## PLEOSDRAFT_1093612, FAA_hydrolase domain-containing protein in Pleurotus ostreatus

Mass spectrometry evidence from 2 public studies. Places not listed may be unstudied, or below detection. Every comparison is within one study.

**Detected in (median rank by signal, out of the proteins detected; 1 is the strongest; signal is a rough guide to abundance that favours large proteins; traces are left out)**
• cultured cells | rank 570 of 3500 (2 studies, 490 to 650)

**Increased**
• xylose only vs glucose only as carbon source, in Pleurotus ostreatus mycelium grown in submerged culture: 2.1x (n=2)
• 70% glucose/30% xylose vs glucose only as carbon source, in Pleurotus ostreatus mycelium grown in submerged culture: 1.5x (n=2)
• 30% glucose/70% xylose vs glucose only as carbon source, in Pleurotus ostreatus mycelium grown in submerged culture: 2x (n=2)